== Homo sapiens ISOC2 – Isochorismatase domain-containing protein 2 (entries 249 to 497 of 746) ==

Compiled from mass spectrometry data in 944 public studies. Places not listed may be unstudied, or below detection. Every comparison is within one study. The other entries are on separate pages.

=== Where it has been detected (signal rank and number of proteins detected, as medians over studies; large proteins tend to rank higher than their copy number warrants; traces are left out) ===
- OVSAHO cells | #1900 of 5000 (1 study)
- A2780 cells | #2300 of 7300 (3 studies, 830 to 4300)
- medulloblastoma | #2400 of 7700 (2 studies, 1700 to 3100)
- monocyte-derived macrophages | #1900 of 5000 (8 studies, middle half 1300 to 2600)
- HT-29 cells | #2500 of 8300 (4 studies, 1100 to 4100)
- RH36 cells | #1800 of 4300 (1 study)
- iPSC-derived cardiomyocyte differentiation culture | #1800 of 4400 (1 study)
- kidney endothelial cells | #2500 of 8500 (1 study)
- monocytes (Homo sapiens with Zika virus) | #1500 of 2800 (1 study)
- 786-O cells | #1100 of 1600 (1 study)
- VL-17A cells | #2200 of 6100 (1 study)
- bone marrow leukemic blasts | #1300 of 2200 (1 study)
- Calu-3 cells (Homo sapiens with Severe acute respiratory syndrome coronavirus 2) | #2400 of 7500 (2 studies, 1600 to 3200)
- HEK293 Flp-In cells | #2500 of 8400 (1 study)
- neurons | #2100 of 5800 (1 study)
- SK-N-SH cells (Homo sapiens with Japanese encephalitis virus) | #1600 of 3200 (1 study)
- SK-N-BE(2) cells | #2300 of 6800 (2 studies, 2200 to 2400)
- aortic endothelial cells | #2600 of 8600 (1 study)
- tonsil | #1700 of 3600 (2 studies, 690 to 2700)
- RT-112 cells | #1400 of 2600 (1 study)
- skeletal muscle fibers | #1400 of 2400 (3 studies, 830 to 1500)
- RCC4 cells | #2200 of 6300 (1 study)
- glioblastoma tumor | #1600 of 3100 (1 study)
- lung endothelial cells | #2600 of 8500 (1 study)
- MOLT-16 cells | #1600 of 3400 (1 study)
- Huh7 cells (Homo sapiens with Zika virus) | #1200 of 1800 (1 study)
- HUVEC | #2500 of 7500 (4 studies, 2200 to 3600)
- urinary bladder | #1900 of 4600 (1 study)
- conventional CD4+ T cells | #1600 of 3000 (1 study)
- myoblasts (Homo sapiens with Zika virus) | #1600 of 3300 (1 study)
- H4 neuroglioma cells | #1700 of 3500 (1 study)
- fibroblastic foci | #1500 of 2700 (1 study)
- 2102Ep cells | #1600 of 3200 (1 study)
- TT cells | #2600 of 8100 (1 study)
- astrocytes | #2000 of 4800 (2 studies, 1600 to 2400)
- iPSC-derived microglia | #2000 of 4800 (4 studies, 1100 to 3500)
- A549 cells (Homo sapiens with Influenza B virus) | #2100 of 5300 (1 study)
- skin | #1800 of 3700 (7 studies, 1100 to 2400)
- PEO1 cells | #2300 of 6300 (1 study)
- cerebral cortex | #2200 of 5500 (4 studies, 650 to 4400)
- LOUCY cells | #1800 of 3600 (1 study)
- esophageal epithelium | #1500 of 2500 (1 study)
- breast | #1500 of 2600 (3 studies, 1300 to 1800)
- SCaBER cells | #2200 of 5400 (1 study)
- iris | #1600 of 2800 (1 study)
- CA1 region of hippocampus | #2200 of 5300 (1 study)
- CD3+ T cells | #1700 of 3100 (1 study)
- A549 cells (Homo sapiens with Human adenovirus C serotype 5) | #2200 of 5600 (1 study)
- MCF10A cells | #2400 of 6300 (5 studies, 1300 to 4000)
- myotubes | #1800 of 3700 (2 studies, 440 to 3200)
- visceral adipose tissue | #1400 of 2300 (3 studies, 570 to 1600)
- esophagus | #2000 of 4600 (4 studies, 830 to 3800)
- SGBS preadipocytes | #1500 of 2600 (1 study)
- Capan-2 cells | #2100 of 4900 (1 study)
- HL-60 cells | #2100 of 4800 (2 studies, 1500 to 2700)
- cholangiocytes | #2600 of 7500 (1 study)
- bone marrow mesenchymal stromal cells | #2100 of 4800 (2 studies, 2000 to 2200)
- Huh7 cells | #2600 of 7500 (8 studies, middle half 1600 to 3500)
- HEK293T cells | #2300 of 5700 (31 studies, middle half 1700 to 2900)
- MKN cells | #1400 of 2200 (1 study)
- JeKo-1 cells | #2200 of 5500 (1 study)
- kidney organoids | #1900 of 3800 (2 studies)
- monocytes | #1700 of 3100 (2 studies, 1400 to 2000)
- bone marrow mesenchymal stem cells | #1600 of 2900 (2 studies, 850 to 2400)
- hippocampus | #2000 of 4200 (3 studies, 1400 to 2100)
- A431 cells | #2400 of 6200 (4 studies, 1200 to 4700)
- Ewing sarcoma xenograft tumors (Homo sapiens with Mus musculus) | #2300 of 5600 (1 study)
- A549 cells | #2600 of 7300 (17 studies, middle half 1400 to 3500)
- head and neck squamous cell carcinoma tumor | #2900 of 9200 (1 study)
- synovial fibroblasts | #2400 of 6000 (1 study)
- THP-1 cells (Homo sapiens with Semliki Forest virus) | #2200 of 4900 (1 study)
- hepatic stellate cells | #2500 of 6400 (1 study)
- SH-SY5Y cells | #2700 of 7500 (9 studies, middle half 2100 to 4000)
- MOLM-13 cells | #2100 of 4800 (4 studies, 1500 to 3000)
- H9 embryonic stem cells | #2100 of 4600 (1 study)
- podocytes | #1500 of 2400 (1 study)
- retinal pigment epithelium | #2600 of 7100 (1 study)
- LUHMES cells | #2100 of 4700 (2 studies, 2100 to 2200)
- Caki-2 cells | #1800 of 3300 (1 study)
- iPSC-derived podocytes | #1800 of 3400 (1 study)
- bone marrow | #1900 of 3800 (2 studies, 820 to 3100)
- CHLA-266 cells | #1600 of 2700 (1 study)
- cerebral organoids | #2500 of 6500 (6 studies, 1500 to 4400)
- myoblasts | #1600 of 2700 (2 studies, 1200 to 2100)
- SK-MEL-28 cells | #2600 of 7000 (2 studies, 1000 to 4300)
- iPSC-derived neurons | #2600 of 6800 (6 studies, 2000 to 4600)
- KCNR cells | #3000 of 8700 (1 study)
- KMS-34 cells | #2200 of 4700 (1 study)
- lymphoblastoid cells | #1900 of 3600 (2 studies, 1300 to 2500)
- iPSC-derived endothelial cells | #2600 of 6700 (1 study)
- NUGC-4 cells | #1500 of 2300 (1 study)
- neural stem cell spheroids | #1600 of 2600 (1 study)
- epidermis | #1600 of 2600 (1 study)
- prefrontal cortex | #2300 of 5100 (2 studies, 960 to 3600)
- coronary artery endothelial cells | #2200 of 4700 (3 studies, 1300 to 2300)
- MD55A3 cells | #2800 of 7700 (1 study)
- HEK293T cells (Homo sapiens with Severe acute respiratory syndrome coronavirus 2) | #2300 of 5200 (1 study)
- SW1710 cells | #1600 of 2500 (1 study)
- liver sinusoidal endothelial cells | #2700 of 6800 (1 study)
- motor cortex | #1800 of 3000 (1 study)
- epidermis of skin equivalent | #2000 of 3700 (1 study)
- entorhinal cortex | #2300 of 4800 (1 study)
- HFF-1 cells | #2400 of 5400 (3 studies, 1300 to 2500)
- perirhinal cortex | #2300 of 4900 (1 study)
- trophectoderm-like cells | #3000 of 8600 (1 study)
- DKFZ-BT40 cells | #2500 of 5600 (1 study)
- HSB-2 cells | #1900 of 3300 (1 study)
- ML-2 cells | #2500 of 5800 (1 study)
- SU-DIPGXIII cells | #1700 of 2600 (1 study)
- IMR-90 cells | #2900 of 7500 (1 study)
- NCI-H1975 cells | #2500 of 5500 (2 studies, 1400 to 3500)
- peripheral blood mononuclear cells | #2600 of 5900 (2 studies, 1400 to 3700)
- mammary xenograft tumor (Homo sapiens with Mus musculus) | #3000 of 8100 (1 study)
- SW480 cells | #3000 of 7900 (5 studies, 1200 to 3500)
- OCI-AML2 cells | #2400 of 5200 (2 studies, 1600 to 3200)
- Flp-In 293 cells | #2900 of 7700 (1 study)
- GAMG cells | #2800 of 7000 (2 studies, 1700 to 3900)
- dorsolateral prefrontal cortex | #1800 of 2800 (1 study)
- brain endothelial cells | #3100 of 8500 (1 study)
- HSC-6 cells | #1900 of 3200 (1 study)
- AGS cells | #2400 of 5300 (3 studies, 2300 to 3100)
- Ewing sarcoma cells | #2900 of 7300 (1 study)
- THP-1 cells | #2400 of 5100 (9 studies, middle half 1800 to 2800)
- Kasumi-1 cells | #2400 of 5200 (2 studies, 2200 to 2700)
- kidney tubules | #2400 of 5000 (1 study)
- U2OS cells | #2600 of 5700 (10 studies, middle half 2100 to 3400)
- pancreatic tumor | #3100 of 8200 (2 studies, 2600 to 3500)
- PSN1 cells | #3200 of 8900 (1 study)
- Merkel cell carcinoma xenograft tumor (Homo sapiens with Mus musculus) | #3500 of 11000 (1 study)
- EA.hy926 cells | #3000 of 7900 (2 studies, 2600 to 3400)
- SK-HEP-1 cells | #2100 of 3600 (1 study)
- craniopharyngioma | #2100 of 3600 (1 study)
- P12-ICHIKAWA cells | #2000 of 3300 (1 study)
- low-density neutrophils | #2000 of 3200 (1 study)
- A431/CCKBR cells | #2000 of 3500 (1 study)
- Caki-1 cells | #1800 of 2800 (2 studies, 1400 to 2200)
- Ramos cells | #2600 of 5500 (4 studies, 1400 to 3700)
- OVCAR-8 cells | #2800 of 6300 (2 studies, 2600 to 3000)
- exocrine pancreas parenchyma | #2700 of 5900 (1 study)
- thymus | #1900 of 3100 (1 study)
- medulloblastoma tumor | #3200 of 8300 (1 study)
- Jurkat cells | #2800 of 6500 (11 studies, middle half 2500 to 4000)
- IMR-32 cells | #2000 of 3200 (1 study)
- iPSC-derived cardiac cells | #2900 of 6800 (1 study)
- glioblastoma cells | #2800 of 6400 (5 studies, 1300 to 4500)
- DLD-1 cells | #2900 of 6600 (5 studies, 2000 to 3200)
- melanoma | #3000 of 7300 (3 studies, 2200 to 4000)
- neural stem cells | #3200 of 8400 (2 studies, 1900 to 4600)
- HCT116 cells | #2800 of 6300 (15 studies, middle half 2400 to 3800)
- UT-7 cells | #2700 of 5900 (1 study)
- soleus muscle | #2700 of 5800 (1 study)
- cultured cancer cells | #3200 of 8300 (1 study)
- LS180 cells | #3700 of 11000 (1 study)
- BT40 cells | #2400 of 4600 (1 study)
- SK-OV-3 cells | #1900 of 2900 (1 study)
- OCI-AML3 cells | #2600 of 5200 (2 studies, 2000 to 3200)
- OV231 cells | #3000 of 7200 (1 study)
- bronchial epithelial cells | #2200 of 3700 (1 study)
- fibroblasts | #2500 of 4700 (3 studies, 860 to 2800)
- mitral valve | #2000 of 3000 (1 study)
- CCRF-CEM cells | #2200 of 3600 (1 study)
- lentoid bodies | #3400 of 8700 (1 study)
- colorectal adenoma | #2600 of 5200 (2 studies, 2400 to 2800)
- HSMM-C3 cells | #2400 of 4100 (1 study)
- pancreatic duct-like organoids | #2600 of 5200 (2 studies, 2100 to 3200)
- MKL-1 cells (Homo sapiens with Merkel cell polyomavirus) | #2300 of 3900 (1 study)
- HEK293A cells | #2400 of 4400 (1 study)
- RD cells | #3200 of 7700 (2 studies, 2200 to 4300)
- keratinocytes | #2300 of 4000 (5 studies, 1400 to 2500)
- RKO cells | #3000 of 6600 (4 studies, 1400 to 4700)
- circulating osteoprogenitor cells | #2000 of 2900 (1 study)
- KARPAS-45 cells | #2100 of 3400 (1 study)
- HEL92.1.7 cells | #2800 of 5800 (1 study)
- HaCaT cells | #2700 of 5300 (6 studies, 500 to 4600)
- lung | #2300 of 4000 (8 studies, middle half 1100 to 3200)
- A375 cells | #2900 of 6000 (9 studies, middle half 2400 to 4000)
- HBEC3-KT cells | #2500 of 4600 (1 study)
- placenta barrier model | #3100 of 7000 (1 study)
- liver spheroids | #2300 of 3700 (2 studies, 820 to 3700)
- lung microvascular endothelial cells | #2500 of 4600 (1 study)
- skin fibroblasts | #2400 of 4000 (4 studies, 500 to 2500)
- ALL-SIL cells | #2200 of 3300 (1 study)
- HAP1 cells | #3200 of 7000 (11 studies, middle half 2400 to 3900)
- A673 cells | #2900 of 5900 (2 studies, 2100 to 3700)
- astrocytes (Homo sapiens with Severe acute respiratory syndrome coronavirus 2) | #2800 of 5600 (1 study)
- dental pulp stem cells | #2500 of 4400 (1 study)
- UPMD2 cells | #2100 of 3200 (1 study)
- Expi293F cells | #2200 of 3400 (1 study)
- umbilical vein endothelial cells | #2700 of 5200 (3 studies, 990 to 3200)
- HFF-1 cells (Homo sapiens with Human betaherpesvirus 5) | #2700 of 5100 (1 study)
- EBC-1 cells | #3200 of 7100 (1 study)
- NCI-H838 cells | #2100 of 3100 (1 study)
- ileum | #2300 of 3500 (1 study)
- astrocytes (Homo sapiens with Human immunodeficiency virus 1 with Severe acute respiratory syndrome coronavirus 2) | #2900 of 5600 (1 study)
- placental villi (Homo sapiens with Zika virus) | #2200 of 3200 (1 study)
- HPB-ALL cells | #2200 of 3200 (1 study)
- brainstem | #2400 of 4000 (1 study)
- A549 cells (Homo sapiens with Influenza A virus) | #3200 of 7100 (4 studies, 2400 to 4900)
- Huh7 cells (Homo sapiens with Severe acute respiratory syndrome coronavirus 2) | #3400 of 7600 (1 study)
- MIA PaCa-2 cells | #3100 of 6100 (5 studies, 2400 to 4100)
- N/TERT keratinocytes | #2700 of 4700 (1 study)
- NCI-H2030 cells | #3100 of 6200 (1 study)
- placental villi | #2200 of 3200 (1 study)
- NB4 cells | #2800 of 4900 (2 studies, 1900 to 3700)
- endothelial cells | #2600 of 4300 (1 study)
- proximal tubular epithelial cells | #3200 of 6400 (1 study)
- hESC-derived organoids | #3400 of 7200 (1 study)
- SET-2 cells | #3100 of 5900 (1 study)
- SW620 cells | #3300 of 6700 (4 studies, 820 to 3800)
- aortic smooth muscle cells | #2900 of 5300 (1 study)
- temporal cortex | #2900 of 5300 (1 study)
- A549-ACE2 cells (Homo sapiens with Severe acute respiratory syndrome-related coronavirus) | #3100 of 5700 (1 study)
- BJ-5ta cells | #3300 of 6400 (1 study)
- cervical squamous cell carcinoma cells | #3200 of 6300 (1 study)
- cancer cell lines | #3400 of 6900 (2 studies, 2700 to 4100)
- renal proximal tubular epithelial cells | #3500 of 7500 (1 study)
- 293T cells | #3600 of 7600 (1 study)
- prostate cancer cells | #3700 of 8400 (2 studies, 3000 to 4500)
- CD4+ T cells | #3600 of 7700 (2 studies, 2300 to 4900)
- LGG275 astrocytoma cells | #3000 of 5300 (1 study)
- SIG-M5 cells | #3200 of 5800 (1 study)
- cortical organoids | #2900 of 4900 (3 studies, 2200 to 3500)
- HK-2 cells (Homo sapiens with Severe acute respiratory syndrome coronavirus 2) | #2800 of 4300 (1 study)
- CaOV3 cells | #3000 of 5000 (1 study)
- brain organoids (Homo sapiens with Oropouche virus) | #3000 of 5200 (1 study)
- mammary epithelial and breast cancer cell lines | #2700 of 4300 (1 study)
- HPAC cells | #3300 of 6100 (1 study)
- 143B cells | #2800 of 4500 (1 study)
- Caco-2 cells | #3000 of 5200 (3 studies, 1300 to 3800)
- 293T cells (Homo sapiens with Severe acute respiratory syndrome coronavirus 2) | #3700 of 7600 (1 study)
- AML cells | #3200 of 5800 (4 studies, 1300 to 4000)
- GSC456 glioblastoma stem cells | #3500 of 7000 (1 study)
- D283 Med cells | #4100 of 9600 (1 study)
- U937 cells | #3100 of 5400 (6 studies, 1400 to 4900)
- pancreatic neuroendocrine neoplasm | #3500 of 7000 (1 study)
- pericytes | #3400 of 6500 (1 study)
- KM12 cells | #3500 of 6700 (1 study)
- renal proximal tubular epithelial cells (Homo sapiens with BK polyomavirus) | #3700 of 7500 (1 study)
- U251 cells | #3100 of 5400 (1 study)
- A375R cells | #3200 of 5600 (1 study)
- SD-1 cells | #3200 of 5700 (1 study)
- Panc 10.05 cells | #3200 of 5500 (1 study)
- Caco-2 cells (Homo sapiens with Severe acute respiratory syndrome coronavirus 2) | #3400 of 6100 (2 studies, 2900 to 3800)
- pancreatic stroma | #3100 of 5300 (1 study)
- A549-ACE2 cells | #3200 of 5700 (1 study)
- HUVEC-CS cells | #3300 of 5900 (1 study)
- KM12C cells | #3600 of 6800 (1 study)
- naive pluripotent stem cells | #2800 of 4300 (1 study)
- HMC3 cells | #3900 of 8100 (2 studies, 3600 to 4200)